Mus musculus Arrdc3 – Arrestin domain-containing protein 3 [Q7TPQ9]

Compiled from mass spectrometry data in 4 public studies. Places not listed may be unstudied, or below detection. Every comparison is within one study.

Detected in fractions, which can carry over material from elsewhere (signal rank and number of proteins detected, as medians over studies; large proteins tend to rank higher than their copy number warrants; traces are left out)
- B16-F1R2 cells, extracellular vesicles: no. 220 of 1500 (1 study)
- B16-F1 cells, extracellular vesicles: no. 400 of 1500 (1 study)
- B16-F10 cells, extracellular vesicles: no. 460 of 1500 (1 study)

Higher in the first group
- HCC recurrence vs no recurrence [distant normal liver tissue of mice with hepatocellular carcinoma]: 1.9-fold (n=7)

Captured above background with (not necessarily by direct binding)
- LysoTag lysosome IP vs mock IP, wild-type VPS35 [anti-HA pull-downs from immortalized mouse embryonic fibroblasts]: quantified only in WT lysosome IP (n=6)
- LysoTag lysosome IP vs mock IP, VPS35 D620N [anti-HA pull-downs from immortalized mouse embryonic fibroblasts]: quantified only in D620N lysosome IP (n=6)
- TMEM192-3xHA anti-HA LysoIP vs untagged background, cells expressing human APOE3 [anti-HA lysosome immunoprecipitates from mouse Neuro-2a neuroblastoma cells]: 13-fold (n=3)